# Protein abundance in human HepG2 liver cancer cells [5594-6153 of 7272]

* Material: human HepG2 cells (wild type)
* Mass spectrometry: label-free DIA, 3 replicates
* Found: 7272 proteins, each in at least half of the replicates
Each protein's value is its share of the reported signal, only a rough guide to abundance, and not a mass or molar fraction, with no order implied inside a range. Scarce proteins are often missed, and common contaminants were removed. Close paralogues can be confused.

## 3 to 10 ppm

| Gene | Protein name |
| --- | --- |
| ABCB7 | Iron-sulfur clusters transporter ABCB7, mitochondrial |
| ABHD4 | (Lyso)-N-acylphosphatidylethanolamine lipase |
| ABR | Active breakpoint cluster region-related protein |
| ABRAXAS1 | BRCA1-A complex subunit Abraxas 1 |
| ACTMAP | Actin maturation protease |
| ACYP1 | Acylphosphatase-1 |
| ADA | Adenosine deaminase |
| ADAMTSL4 | ADAMTS-like protein 4 |
| ADCY9 | Adenylate cyclase type 9 |
| ADGRG1 | Adhesion G-protein coupled receptor G1 |
| AFF1 | AF4/FMR2 family member 1 |
| AFG2A | ATPase family gene 2 protein homolog A |
| AKAP11 | A-kinase anchor protein 11 |
| AKIRIN2 | Akirin-2 |
| ALKBH4 | Alpha-ketoglutarate-dependent dioxygenase alkB homolog 4 |
| AMZ2 | Archaemetzincin-2 |
| ANG | Angiogenin |
| ANKMY2 | Ankyrin repeat and MYND domain-containing protein 2 |
| ANKRD16 | Ankyrin repeat domain-containing protein 16 |
| ANKRD46 | Ankyrin repeat domain-containing protein 46 |
| AP1G2 | AP-1 complex subunit gamma-like 2 |
| APBB2 | Amyloid beta precursor protein binding family B member 2 |
| ARL15 | ADP-ribosylation factor-like protein 15 |
| ARLN | Sarcoplasmic/endoplasmic reticulum calcium ATPase regulator ARLN |
| ATAD2B | ATPase family AAA domain-containing protein 2B |
| ATCAY/BNIP2 | Caytaxin |
| ATF7IP | Activating transcription factor 7-interacting protein 1 |
| ATPAF2 | ATP synthase mitochondrial F1 complex assembly factor 2 |
| ATXN7L3B | Ataxin-7-like protein 3B |
| AVL9 | Late secretory pathway protein AVL9 homolog |
| AXIN1 | Axin-1 |
| AZGP1 | Zinc-alpha-2-glycoprotein |
| B3GALT6 | Beta-1,3-galactosyltransferase 6 |
| B4GALT3 | Beta-1,4-galactosyltransferase 3 |
| BAD | Bcl2-associated agonist of cell death |
| BAG5 | BAG family molecular chaperone regulator 5 |
| BLTP3B | Bridge-like lipid transfer protein family member 3B |
| BOD1 | Biorientation of chromosomes in cell division protein 1 |
| BORCS5 | BLOC-1-related complex subunit 5 |
| BPGM | Bisphosphoglycerate mutase |
| BRAF | Serine/threonine-protein kinase B-raf |
| BRAP | BRCA1-associated protein |
| BRD7 | Bromodomain-containing protein 7 |
| BRF1 | Transcription factor IIIB 90 kDa subunit |
| C15orf39 | Uncharacterized protein C15orf39 |
| C17orf75 | Protein Njmu-R1 |
| C19orf12 | Protein C19orf12 |
| C1orf43 | Protein C1orf43 |
| C7orf25 | UPF0415 protein C7orf25 |
| CABIN1 | Calcineurin-binding protein cabin-1 |
| CAMKMT | Calmodulin-lysine N-methyltransferase |
| CAMLG | Guided entry of tail-anchored proteins factor CAMLG |
| CASKIN2 | Caskin-2 |
| CASP2 | Caspase-2 |
| CASP4 | Caspase-4 |
| CAVIN1 | Caveolae-associated protein 1 |
| CBL | E3 ubiquitin-protein ligase CBL |
| CCDC106 | Coiled-coil domain-containing protein 106 |
| CCDC90B | Coiled-coil domain-containing protein 90B, mitochondrial |
| CCNK | Cyclin-K |
| CCNL1 | Cyclin-L1 |
| CCNT1 | Cyclin-T1 |
| CD109 | CD109 antigen |
| CDAN1 | Codanin-1 |
| CDC16 | Cell division cycle protein 16 homolog |
| CDK13 | Cyclin-dependent kinase 13 |
| CDT1 | DNA replication factor Cdt1 |
| CENPA | Histone H3-like centromeric protein A |
| CEP170B | Centrosomal protein of 170 kDa protein B |
| CEP44 | Centrosomal protein of 44 kDa |
| CERK | Ceramide kinase |
| CERS1 | Ceramide synthase 1 |
| CGNL1 | Cingulin-like protein 1 |
| CHKA | Choline kinase alpha |
| CHMP4A | Charged multivesicular body protein 4a |
| CHMP4C | Charged multivesicular body protein 4c |
| CHN2 | Beta-chimaerin |
| CHST3 | Carbohydrate sulfotransferase 3 |
| CLEC3B | Tetranectin |
| CLK1 | Dual specificity protein kinase CLK1 |
| CLN6 | Ceroid-lipofuscinosis neuronal protein 6 |
| CNEP1R1 | Nuclear envelope phosphatase-regulatory subunit 1 |
| CNNM2 | Metal transporter CNNM2 |
| CNNM4 | Metal transporter CNNM4 |
| CNOT11 | CCR4-NOT transcription complex subunit 11 |
| COA1 | Cytochrome c oxidase assembly factor 1 homolog |
| COA5 | Cytochrome c oxidase assembly factor 5 |
| COMMD7 | COMM domain-containing protein 7 |
| COX8A | Cytochrome c oxidase subunit 8A, mitochondrial |
| CP | Ceruloplasmin |
| CPN2 | Carboxypeptidase N subunit 2 |
| CRADD | Death domain-containing protein CRADD |
| CRYAA | Alpha-crystallin A chain |
| CTU1 | Cytoplasmic tRNA 2-thiolation protein 1 |
| CUL9 | Cullin-9 |
| CXorf38 | Uncharacterized protein CXorf38 |
| DAZAP2 | DAZ-associated protein 2 |
| DCAF6 | DDB1- and CUL4-associated factor 6 |
| DCBLD2 | Discoidin, CUB and LCCL domain-containing protein 2 |
| DCDC2 | Doublecortin domain-containing protein 2 |
| DCUN1D3 | DCN1-like protein 3 |
| DCUN1D5 | DCN1-like protein 5 |
| DEGS1 | Sphingolipid delta(4)-desaturase DES1 |
| DENND4A | C-myc promoter-binding protein |
| DHRS13 | Dehydrogenase/reductase SDR family member 13 |
| DHX40 | Probable ATP-dependent RNA helicase DHX40 |
| DNAAF2 | Protein kintoun |
| DOCK4 | Dedicator of cytokinesis protein 4 |
| DPM3 | Dolichol-phosphate mannosyltransferase subunit 3 |
| DPYS | Dihydropyrimidinase |
| DQX1 | ATP-dependent RNA helicase homolog DQX1 |
| DTL | Denticleless protein homolog |
| DTWD2 | tRNA-uridine aminocarboxypropyltransferase 2 |
| ECSIT | Evolutionarily conserved signaling intermediate in Toll pathway, mitochondrial |
| EDEM3 | ER degradation-enhancing alpha-mannosidase-like protein 3 |
| EEF1AKMT1 | EEF1A lysine methyltransferase 1 |
| EEF1AKMT4-ECE2/EEF1AKMT4 | EEF1AKMT4-ECE2 readthrough transcript protein |
| EFNA1 | Ephrin-A1 |
| EFR3A | Protein EFR3 homolog A |
| EID2 | EP300-interacting inhibitor of differentiation 2 |
| EIF5A2 | Eukaryotic translation initiation factor 5A-2 |
| EMILIN1 | EMILIN-1 |
| ENPP3 | Ectonucleotide pyrophosphatase/phosphodiesterase family member 3 |
| ENTR1 | Endosome-associated-trafficking regulator 1 |
| EPC2 | Enhancer of polycomb homolog 2 |
| EPOP | Elongin BC and Polycomb repressive complex 2-associated protein |
| EPS15L1 | Epidermal growth factor receptor pathway substrate 15 like 1 |
| ERBB3 | Receptor tyrosine-protein kinase erbB-3 |
| ERBIN | Erbin |
| ERCC1 | DNA excision repair protein ERCC-1 |
| ERCC2 | General transcription and DNA repair factor IIH helicase subunit XPD |
| ERCC4 | DNA repair endonuclease XPF |
| ERI3 | ERI1 exoribonuclease 3 |
| EXD2 | Exonuclease 3'-5' domain-containing protein 2 |
| EXOG | Nuclease EXOG, mitochondrial |
| EXT2 | Exostosin-2 |
| FAM111B | Serine protease FAM111B |
| FAM185A | Protein FAM185A |
| FAM193A |  |
| FAM234A | Protein FAM234A |
| FANCI | Fanconi anemia group I protein |
| FARS2 | Phenylalanine--tRNA ligase, mitochondrial |
| FBXL12 | F-box/LRR-repeat protein 12 |
| FBXO3 | F-box only protein 3 |
| FBXO38 | F-box only protein 38 |
| FBXW11 | F-box/WD repeat-containing protein 11 |
| FGFR1OP2 | FGFR1 oncogene partner 2 |
| FHIT | Bis(5'-adenosyl)-triphosphatase |
| FIRRM | FIGNL1-interacting regulator of recombination and mitosis |
| FKRP | Ribitol 5-phosphate transferase FKRP |
| FLNA | Filamin A |
| FLYWCH1 | FLYWCH-type zinc finger-containing protein 1 |
| FNTB | Protein farnesyltransferase subunit beta |
| FOXA1 | Hepatocyte nuclear factor 3-alpha |
| FOXO1 | Forkhead box protein O1 |
| FOXO3 | Forkhead box protein O3 |
| FRMD8 | FERM domain-containing protein 8 |
| FUCA2 | Plasma alpha-L-fucosidase |
| FURIN | Furin |
| FYCO1 | FYVE and coiled-coil domain-containing protein 1 |
| FYTTD1 | UAP56-interacting factor |
| GAB1 | GRB2-associated-binding protein 1 |
| GALK2 | N-acetylgalactosamine kinase |
| GBP1 | Guanylate-binding protein 1 |
| GBP2 | Guanylate-binding protein 2 |
| GDE1 | Glycerophosphodiester phosphodiesterase 1 |
| GDPD1 | Lysophospholipase D GDPD1 |
| GLA | Alpha-galactosidase A |
| GMEB1 | Glucocorticoid modulatory element-binding protein 1 |
| GORASP1 | Golgi reassembly-stacking protein 1 |
| GRK6 | G protein-coupled receptor kinase 6 |
| GSE1 | Genetic suppressor element 1 |
| GSTZ1 | Maleylacetoacetate isomerase |
| GTSE1 | G2 and S phase-expressed protein 1 |
| HACD2 | Very-long-chain (3R)-3-hydroxyacyl-CoA dehydratase 2 |
| HAMP | Hepcidin |
| HAUS7 | HAUS augmin-like complex subunit 7 |
| HELZ | Probable helicase with zinc finger domain |
| HERPUD1 | Homocysteine-responsive endoplasmic reticulum-resident ubiquitin-like domain member 1 protein |
| HIP1 | Huntingtin-interacting protein 1 |
| HIRA | Protein HIRA |
| HMGN4 | High mobility group nucleosome-binding domain-containing protein 4 |
| HNRNPD | Heterogeneous nuclear ribonucleoprotein D |
| HOGA1 | 4-hydroxy-2-oxoglutarate aldolase, mitochondrial |
| HOMER1 | Homer protein homolog 1 |
| HOMEZ | Homeobox and leucine zipper protein Homez |
| HSF1 | Heat shock factor protein 1 |
| HYAL1 | Hyaluronidase-1 |
| HYAL2 | Hyaluronidase-2 |
| HYCC1 | Hyccin |
| IFIH1 | Interferon-induced helicase C domain-containing protein 1 |
| IFIT5 | Interferon-induced protein with tetratricopeptide repeats 5 |
| IFRD1 | Interferon-related developmental regulator 1 |
| IGF1 | Insulin-like growth factor 1 |
| IL13RA1 | Interleukin-13 receptor subunit alpha-1 |
| INO80B | INO80 complex subunit B |
| IPO11 | Importin-11 |
| IPO8 | Importin-8 |
| ITM2C | Integral membrane protein 2C |
| JAGN1 | Protein jagunal homolog 1 |
| KANK2 | KN motif and ankyrin repeat domain-containing protein 2 |
| KANSL2 | KAT8 regulatory NSL complex subunit 2 |
| KANSL3 | KAT8 regulatory NSL complex subunit 3 |
| KATNB1 | Katanin p80 WD40 repeat-containing subunit B1 |
| KAZN | Kazrin |
| KBTBD6 | Kelch repeat and BTB domain-containing protein 6 |
| KCT2 | Keratinocyte-associated transmembrane protein 2 |
| KCTD14 | BTB/POZ domain-containing protein KCTD14 |
| KCTD2 | BTB/POZ domain-containing protein KCTD2 |
| KCTD9 | BTB/POZ domain-containing protein KCTD9 |
| KDSR | 3-ketodihydrosphingosine reductase |
| KEAP1 | Kelch-like ECH-associated protein 1 |
| KHNYN | Protein KHNYN |
| KIAA1671 | Uncharacterized protein KIAA1671 |
| KIF3A | Kinesin-like protein KIF3A |
| KIZ | Centrosomal protein kizuna |
| KLHDC2 | Kelch domain-containing protein 2 |
| KLRC2 | NKG2-C type II integral membrane protein |
| KNTC1 | Kinetochore-associated protein 1 |
| KPNA5 | Importin subunit alpha |
| KSR1 | Kinase suppressor of Ras 1 |
| L1CAM | Neural cell adhesion molecule L1 |
| L3MBTL2 | Lethal(3)malignant brain tumor-like protein 2 |
| LARP1B | La ribonucleoprotein 1B |
| LGALS7 | Galectin-7 |
| LIN37 | Protein lin-37 homolog |
| LMF2 | Lipase maturation factor 2 |
| LPIN2 | Phosphatidate phosphatase LPIN2 |
| LRCH4 | Leucine-rich repeat and calponin homology domain-containing protein 4 |
| LRMDA | Leucine-rich melanocyte differentiation-associated protein |
| LSM5 | U6 snRNA-associated Sm-like protein LSm5 |
| LTBR | Tumor necrosis factor receptor superfamily member 3 |
| LTN1 | E3 ubiquitin-protein ligase listerin |
| LYSMD3 | LysM and putative peptidoglycan-binding domain-containing protein 3 |
| MAFG | Transcription factor MafG |
| MAP3K4 | Mitogen-activated protein kinase kinase kinase 4 |
| MARVELD2 | MARVEL domain containing 2 |
| MBD1 | Methyl-CpG-binding domain protein 1 |
| MBIP | MAP3K12-binding inhibitory protein 1 |
| MCUR1 | Mitochondrial calcium uniporter regulator 1 |
| MED12 | Mediator of RNA polymerase II transcription subunit 12 |
| MED14 | Mediator of RNA polymerase II transcription subunit 14 |
| MED27 | Mediator of RNA polymerase II transcription subunit 27 |
| MED28 | Mediator of RNA polymerase II transcription subunit 28 |
| MED6 | Mediator of RNA polymerase II transcription subunit 6 |
| METTL15 | 12S rRNA N(4)-cytidine methyltransferase METTL15 |
| METTL2B | tRNA N(3)-cytidine methyltransferase METTL2B |
| MGRN1 | E3 ubiquitin-protein ligase MGRN1 |
| MIB1 | E3 ubiquitin-protein ligase MIB1 |
| MICALL1 | MICAL-like protein 1 |
| MIF4GD | MIF4G domain-containing protein |
| MINDY3 | Ubiquitin carboxyl-terminal hydrolase MINDY-3 |
| MINK1 | Misshapen-like kinase 1 |
| MIS12 | Protein MIS12 homolog |
| MISP | Mitotic interactor and substrate of PLK1 |
| MISP3 | Uncharacterized protein MISP3 |
| MMACHC | Cyanocobalamin reductase / alkylcobalamin dealkylase |
| MPV17L2 | Mpv17-like protein 2 |
| MRM2 | rRNA methyltransferase 2, mitochondrial |
| MROH1 | Maestro heat-like repeat-containing protein family member 1 |
| MRPS18C | Small ribosomal subunit protein bS18m |
| MSTO1 | Protein misato homolog 1 |
| MT1F | Metallothionein-1F |
| MTFR1 | Mitochondrial fission regulator 1 |
| MTLN | Mitoregulin |
| MTRES1 | Mitochondrial transcription rescue factor 1 |
| MXRA7 | Matrix-remodeling-associated protein 7 |
| MYBL2 | Myb-related protein B |
| MYO19 | Unconventional myosin-XIX |
| MYO5A | Unconventional myosin-Va |
| MYORG | Myogenesis-regulating glycosidase |
| NAA16 | N-alpha-acetyltransferase 16, NatA auxiliary subunit |
| NAA40 | N-alpha-acetyltransferase 40 |
| NAF1 | H/ACA ribonucleoprotein complex non-core subunit NAF1 |
| NCAPD3 | Condensin-2 complex subunit D3 |
| NCAPG2 | Condensin-2 complex subunit G2 |
| NCDN | Neurochondrin |
| NCKAP5L | Nck-associated protein 5-like |
| NCOA6 | Nuclear receptor coactivator 6 |
| NDEL1 | Nuclear distribution protein nudE-like 1 |
| NDRG2 | Protein NDRG2 |
| NEDD1 | Protein NEDD1 |
| NEK7 | Serine/threonine-protein kinase Nek7 |
| NF2 | Merlin |
| NFATC3 | Nuclear factor of activated T-cells, cytoplasmic 3 |
| NFRKB | Nuclear factor related to kappa-B-binding protein |
| NMRAL1 | NmrA-like family domain-containing protein 1 |
| NOS1AP | Carboxyl-terminal PDZ ligand of neuronal nitric oxide synthase protein |
| NR3C1 | Glucocorticoid receptor |
| NR6A1 | Nuclear receptor subfamily 6 group A member 1 |
| NRIP1 | Nuclear receptor-interacting protein 1 |
| NSMCE4A | Non-structural maintenance of chromosomes element 4 homolog A |
| NT5C3B | 7-methylguanosine phosphate-specific 5'-nucleotidase |
| NT5DC3 | 5'-nucleotidase domain-containing protein 3 |
| NTAQ1 | Protein N-terminal glutamine amidohydrolase |
| NUDT4B/NUDT4 | Diphosphoinositol polyphosphate phosphohydrolase NUDT4B |
| NUDT7 | Peroxisomal coenzyme A diphosphatase NUDT7 |
| NXN | Nucleoredoxin |
| ODF2 | Outer dense fiber protein 2 |
| OPTN | Optineurin |
| ORMDL1 | ORM1-like protein 1 |
| OTUD5 | OTU domain-containing protein 5 |
| OTUD7B | OTU domain-containing protein 7B |
| OTULIN | Ubiquitin thioesterase otulin |
| PALM | Paralemmin-1 |
| PANK2 | Pantothenate kinase 2, mitochondrial |
| PATZ1 | POZ-, AT hook-, and zinc finger-containing protein 1 |
| PCSK6 | Proprotein convertase subtilisin/kexin type 6 |
| PDCD7 | Programmed cell death protein 7 |
| PDPK1 | 3-phosphoinositide-dependent protein kinase 1 |
| PET100 | Protein PET100 homolog, mitochondrial |
| PEX5 | Peroxisomal targeting signal 1 receptor |
| PHAF1 | Phagosome assembly factor 1 |
| PI4KA | Phosphatidylinositol 4-kinase alpha |
| PIAS1 | E3 SUMO-protein ligase PIAS1 |
| PIK3AP1 | Phosphoinositide 3-kinase adapter protein 1 |
| PIK3R1 | Phosphatidylinositol 3-kinase regulatory subunit alpha |
| PIKFYVE | 1-phosphatidylinositol 3-phosphate 5-kinase |
| PIMREG | Protein PIMREG |
| PKN3 | Serine/threonine-protein kinase N3 |
| PLCD1 | 1-phosphatidylinositol 4,5-bisphosphate phosphodiesterase delta-1 |
| PLEKHB2 | Pleckstrin homology domain containing B2 |
| PMS1 | PMS1 protein homolog 1 |
| PNPLA4 | Patatin-like phospholipase domain-containing protein 4 |
| PNPLA6 | Patatin-like phospholipase domain-containing protein 6 |
| POLG | DNA polymerase subunit gamma-1 |
| POLR3C | DNA-directed RNA polymerase III subunit RPC3 |
| PPFIBP2 | Liprin-beta-2 |
| PPP1R12C | Protein phosphatase 1 regulatory subunit 12C |
| PPP1R13L | RelA-associated inhibitor |
| PRDM10 | PR domain zinc finger protein 10 |
| PRKAB1 | 5'-AMP-activated protein kinase subunit beta-1 |
| PRMT6 | Protein arginine N-methyltransferase 6 |
| PRMT7 | Protein arginine N-methyltransferase 7 |
| PRR14L | Protein PRR14L |
| PSMC3IP | Homologous-pairing protein 2 homolog |
| PTDSS2 | Phosphatidylserine synthase 2 |
| PTEN | Phosphatidylinositol 3,4,5-trisphosphate 3-phosphatase and dual-specificity protein phosphatase PTEN |
| QPCTL | Glutaminyl-peptide cyclotransferase-like protein |
| RAD51 | DNA repair protein RAD51 homolog 1 |
| RAI1 | Retinoic acid-induced protein 1 |
| RAPGEF1 | Rap guanine nucleotide exchange factor 1 |
| RARRES2 | Retinoic acid receptor responder protein 2 |
| RCOR2 | REST corepressor 2 |
| RFX5 | DNA-binding protein RFX5 |
| RGS19 | Regulator of G-protein signaling 19 |
| RHPN1 | Rhophilin-1 |
| RILP | Rab-interacting lysosomal protein |
| RILPL2 | RILP-like protein 2 |
| RNF10 | E3 ubiquitin-protein ligase RNF10 |
| RNF220 | E3 ubiquitin-protein ligase RNF220 |
| RNF26 | E3 ubiquitin-protein ligase RNF26 |
| RRAGA | Ras-related GTP-binding protein A |
| RRAGC | Ras-related GTP-binding protein C |
| RTL8C | Retrotransposon Gag-like protein 8C |
| RUNX1 | Runt-related transcription factor 1 |
| RYBP | RING1 and YY1-binding protein |
| S100A3 | Protein S100-A3 |
| SBNO1 | Protein strawberry notch homolog 1 |
| SCAMP1 | Secretory carrier-associated membrane protein 1 |
| SCML2 | Sex comb on midleg-like protein 2 |
| SCNM1 | Sodium channel modifier 1 |
| SEMA6B | Semaphorin-6B |
| SENP6 | Sentrin-specific protease 6 |
| SERPINA4 | Kallistatin |
| SERPINE1 | Plasminogen activator inhibitor 1 |
| SERPINE2 | Glia-derived nexin |
| SETX | Probable helicase senataxin |
| SFT2D2 | Vesicle transport protein SFT2B |
| SFXN5 | Sideroflexin-5 |
| SH3BP5L | SH3 domain-binding protein 5-like |
| SHANK2 | SH3 and multiple ankyrin repeat domains protein 2 |
| SHB | SH2 domain-containing adapter protein B |
| SHCBP1 | SHC SH2 domain-binding protein 1 |
| SHF | Src homology 2 domain containing F |
| SIL1 | Nucleotide exchange factor SIL1 |
| SKA2 | Spindle and kinetochore-associated protein 2 |
| SLC25A16 | Solute carrier family 25 member 16 |
| SLC26A1 | Sulfate anion transporter 1 |
| SLC30A7 | Zinc transporter 7 |
| SLC4A7 | Sodium bicarbonate cotransporter 3 |
| SLC9A8 | Sodium/hydrogen exchanger 8 |
| SLCO4A1 | Solute carrier organic anion transporter family member 4A1 |
| SMAP1 | Stromal membrane-associated protein 1 |
| SMG5 | Nonsense-mediated mRNA decay factor SMG5 |
| SMG7 | Nonsense-mediated mRNA decay factor SMG7 |
| SMYD4 | Protein-lysine N-methyltransferase SMYD4 |
| SNAPC4 | snRNA-activating protein complex subunit 4 |
| SNX30 | Sorting nexin-30 |
| SNX33 | Sorting nexin-33 |
| SNX7 | Sorting nexin-7 |
| SP5 | Transcription factor Sp5 |
| SPATA18 | Mitochondria-eating protein |
| SPINDOC | Spindlin interactor and repressor of chromatin-binding protein |
| SPP1 | Osteopontin |
| SPRED2 | Sprouty-related, EVH1 domain-containing protein 2 |
| SPRYD3 | SPRY domain-containing protein 3 |
| SPTLC3 | Serine palmitoyltransferase 3 |
| SRR | Serine racemase |
| SRSF8 | Serine/arginine-rich splicing factor 8 |
| SSC4D | Scavenger receptor cysteine-rich domain-containing group B protein |
| SSX2IP | Afadin- and alpha-actinin-binding protein |
| STAG2 | Cohesin subunit SA-2 |
| STAP2 | Signal-transducing adaptor protein 2 |
| STK11IP | Serine/threonine-protein kinase 11-interacting protein |
| STK32C | Serine/threonine-protein kinase 32C |
| STX10 | Syntaxin-10 |
| STX3 | Syntaxin-3 |
| SUGCT | Succinyl-CoA:glutarate CoA-transferase |
| SUN1 | SUN domain-containing protein 1 |
| SUPT3H | Transcription initiation protein SPT3 homolog |
| SURF1 | Surfeit locus protein 1 |
| SYNRG | Synergin gamma |
| SZRD1 | SUZ RNA-binding domain-containing |
| TAB2 | TGF-beta-activated kinase 1 and MAP3K7-binding protein 2 |
| TAF3 | Transcription initiation factor TFIID subunit 3 |
| TAF8 | Transcription initiation factor TFIID subunit 8 |
| TAF9B | Transcription initiation factor TFIID subunit 9B |
| TARBP1 | tRNA (guanosine(18)-2'-O)-methyltransferase TARBP1 |
| TBC1D22B | TBC1 domain family member 22B |
| TBL1X | F-box-like/WD repeat-containing protein TBL1X |
| TCEANC2 | Transcription elongation factor A N-terminal and central domain-containing protein 2 |
| TCF12 | Transcription factor 12 |
| TCF7L2 | Transcription factor 7-like 2 |
| TDRP | Testis development-related protein |
| TEFM | Transcription elongation factor, mitochondrial |
| TELO2 | Telomere length regulation protein TEL2 homolog |
| TENT2 | Poly(A) RNA polymerase GLD2 |
| THEM4 | Acyl-coenzyme A thioesterase THEM4 |
| TIMM22 | Mitochondrial import inner membrane translocase subunit Tim22 |
| TIMMDC1 | Complex I assembly factor TIMMDC1, mitochondrial |
| TINAGL1 | Tubulointerstitial nephritis antigen-like |
| TLE1 | Transducin-like enhancer protein 1 |
| TM7SF3 | Transmembrane 7 superfamily member 3 |
| TMED2 | Transmembrane emp24 domain-containing protein 2 |
| TMEM106B | Transmembrane protein 106B |
| TMEM11 | Transmembrane protein 11, mitochondrial |
| TMEM245 | Transmembrane protein 245 |
| TMEM51 | Transmembrane protein 51 |
| TNFAIP8L1 | Tumor necrosis factor alpha-induced protein 8-like protein 1 |
| TOP3B | DNA topoisomerase 3-beta-1 |
| TPST1 | Protein-tyrosine sulfotransferase 1 |
| TRAF4 | TNF receptor-associated factor 4 |
| TRAM1 | Translocating chain-associated membrane protein 1 |
| TRAPPC10 | Trafficking protein particle complex subunit 10 |
| TRAPPC11 | Trafficking protein particle complex subunit 11 |
| TRAPPC12 | Trafficking protein particle complex subunit 12 |
| TRAPPC8 | Trafficking protein particle complex subunit 8 |
| TRIM11 | E3 ubiquitin-protein ligase TRIM11 |
| TSC22D4 | TSC22 domain family protein 4 |
| TSEN2 | tRNA-splicing endonuclease subunit Sen2 |
| TTC17 | Tetratricopeptide repeat protein 17 |
| TTC39C | Tetratricopeptide repeat protein 39C |
| TTL | Tubulin--tyrosine ligase |
| TUT7 | Terminal uridylyltransferase 7 |
| TYSND1 | Peroxisomal leader peptide-processing protease |
| UBD | Ubiquitin D |
| UBE2R2 | Ubiquitin-conjugating enzyme E2 R2 |
| UBN2 | Ubinuclein-2 |
| UCKL1 | Uridine-cytidine kinase-like 1 |
| UGT2B10 | UDP-glucuronosyltransferase 2B10 |
| USP22 | Ubiquitin carboxyl-terminal hydrolase 22 |
| USP28 | Ubiquitin carboxyl-terminal hydrolase 28 |
| USP30 | Ubiquitin carboxyl-terminal hydrolase 30 |
| USP47 | Ubiquitin carboxyl-terminal hydrolase 47 |
| UVSSA | UV-stimulated scaffold protein A |
| VPS13A | Intermembrane lipid transfer protein VPS13A |
| VPS37B | Vacuolar protein sorting-associated protein 37B |
| VRK2 | Serine/threonine-protein kinase VRK2 |
| WDR44 | WD repeat-containing protein 44 |
| WDR6 | tRNA (34-2'-O)-methyltransferase regulator WDR6 |
| WDTC1 | WD and tetratricopeptide repeats protein 1 |
| WEE1 | Wee1-like protein kinase |
| WRAP53 | Telomerase Cajal body protein 1 |
| XPO4 | Exportin-4 |
| YAF2 | YY1-associated factor 2 |
| YEATS2 | YEATS domain-containing protein 2 |
| ZC3H8 | Zinc finger CCCH domain-containing protein 8 |
| ZFPM1 | Zinc finger protein ZFPM1 |
| ZKSCAN8 | Zinc finger protein with KRAB and SCAN domains 8 |
| ZNF189 | Zinc finger protein 189 |
| ZNF248 | Zinc finger protein 248 |
| ZNF281 | Zinc finger protein 281 |
| ZNF460 | Zinc finger protein 460 |
| ZNF511 | Zinc finger protein 511 |
| ZNF574 | Zinc finger protein 574 |
| ZNF644 | Zinc finger protein 644 |
| ZNF770 | Zinc finger protein 770 |
| ZNF771 | Zinc finger protein 771 |
| ZNF845 | Zinc finger protein 845 |
| ZNHIT2 | Zinc finger HIT domain-containing protein 2 |
| ZNRF1 | E3 ubiquitin-protein ligase ZNRF1 |

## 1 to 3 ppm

| Symbol | Protein |
| --- | --- |
| AAGAB | Alpha- and gamma-adaptin-binding protein p34 |
| ADAM15 | Disintegrin and metalloproteinase domain-containing protein 15 |
| AHR | Aryl hydrocarbon receptor |
| AIRIM | AFG2-interacting ribosome maturation factor |
| ARHGEF28 | Rho guanine nucleotide exchange factor 28 |
| ASXL2 | ASXL transcriptional regulator 2 |
| ATG12 | Ubiquitin-like protein ATG12 |
| ATG13 | Autophagy-related protein 13 |
| BET1L | BET1-like protein |
| CCPG1 | Cell cycle progression protein 1 |
| CEP78 | Centrosomal protein of 78 kDa |
| CETN3 | Centrin-3 |
| CHD6 | Chromodomain-helicase-DNA-binding protein 6 |
| CROT | Peroxisomal carnitine O-octanoyltransferase |
| DCAF10 | DDB1- and CUL4-associated factor 10 |
| F11 | Coagulation factor XI |
| FAM120C | Constitutive coactivator of PPAR-gamma-like protein 2 |
| FOCAD | Focadhesin |
| GALNT4 | Polypeptide N-acetylgalactosaminyltransferase 4 |
| GGACT | Gamma-glutamylaminecyclotransferase |
| GPCPD1 | Glycerophosphocholine phosphodiesterase GPCPD1 |
| IFT74 | Intraflagellar transport protein 74 homolog |
| IGFBP1 | Insulin-like growth factor-binding protein 1 |
| ING1 | Inhibitor of growth protein 1 |
| INPP5A | Inositol polyphosphate-5-phosphatase A |
| ISG20 | Interferon-stimulated gene 20 kDa protein |
| JADE3 | Protein Jade-3 |
| LIAS | Lipoyl synthase, mitochondrial |
| LIPC | Hepatic triacylglycerol lipase |
| LIPT2 | Octanoyl-[acyl-carrier-protein]:protein N-octanoyltransferase LIPT2, mitochondrial |
| LMAN2L | VIP36-like protein |
| MAP3K2 | Mitogen-activated protein kinase kinase kinase 2 |
| MATN3 | Matrilin-3 |
| MICB | MHC class I polypeptide-related sequence B |
| MOB2 | MOB kinase activator 2 |
| NAA30 | N-alpha-acetyltransferase 30 |
| NARF | Nuclear prelamin A recognition factor |
| NEK1 | Serine/threonine-protein kinase Nek1 |
| NEK6 | Serine/threonine-protein kinase Nek6 |
| NR2C2 | Nuclear receptor subfamily 2 group C member 2 |
| PPAN | Suppressor of SWI4 1 homolog |
| PRR14 | Proline-rich protein 14 |
| PRTG | Protogenin |
| PTAR1 | Protein prenyltransferase alpha subunit repeat-containing protein 1 |
| RANGRF | Ran guanine nucleotide release factor |
| RFX7 | DNA-binding protein RFX7 |
| RGP1 | RAB6A-GEF complex partner protein 2 |
| SAAL1 | Protein SAAL1 |
| SASS6 | Spindle assembly abnormal protein 6 homolog |
| SH3D19 | SH3 domain-containing protein 19 |
| SOX13 | Transcription factor SOX-13 |
| SPECC1 | Sperm antigen with calponin homology and coiled-coil domains 1 |
| TGFBRAP1 | Transforming growth factor-beta receptor-associated protein 1 |
| TOR1AIP2 | Torsin-1A-interacting protein 2 |
| TRAF6 | TNF receptor-associated factor 6 |
| TRIM14 | Tripartite motif-containing protein 14 |
| TRIM21 | E3 ubiquitin-protein ligase TRIM21 |
| TTC19 | Tetratricopeptide repeat protein 19, mitochondrial |
| TTI1 | TELO2-interacting protein 1 homolog |
| UBAC1 | Ubiquitin-associated domain-containing protein 1 |
| USP32 | Ubiquitin carboxyl-terminal hydrolase 32 |
| VEZT | Vezatin |
| WDR59 | GATOR2 complex protein WDR59 |
| WDR62 | WD repeat-containing protein 62 |
| ZBTB33 | Transcriptional regulator Kaiso |
| ZFAND5 | AN1-type zinc finger protein 5 |
| ZRANB3 | DNA annealing helicase and endonuclease ZRANB3 |
| ZRSR2 | U2 small nuclear ribonucleoprotein auxiliary factor 35 kDa subunit-related protein 2 |